# Danio rerio Gelsolin (gsnb)

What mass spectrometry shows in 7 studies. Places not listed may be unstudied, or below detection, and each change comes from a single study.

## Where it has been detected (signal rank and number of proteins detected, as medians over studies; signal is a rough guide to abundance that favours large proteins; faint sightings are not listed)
* sperm: no. 350 of 4700 (1 study)
* larval trunk: no. 470 of 5700 (1 study)
* embryo: no. 740 of 2700 (2 studies, 730 to 760)
* endothelial cells: no. 1100 of 2000 (1 study)
* eye: no. 1700 of 2700 (1 study)
* atrium: no. 3500 of 5300 (1 study)